# RBM26 (RNA binding motif protein 26), Chlorocebus sabaeus

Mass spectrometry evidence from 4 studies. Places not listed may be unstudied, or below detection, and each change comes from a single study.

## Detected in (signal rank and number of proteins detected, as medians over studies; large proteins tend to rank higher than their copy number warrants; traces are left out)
Vero E6 cells  no. 1900 of 5100 (2 studies, 1100 to 2700)
Vero E6 cells (Chlorocebus sabaeus with Severe acute respiratory syndrome coronavirus 2)  no. 2000 of 4400 (3 studies, 1000 to 2700)
COS-7 cells  no. 2900 of 7900 (1 study)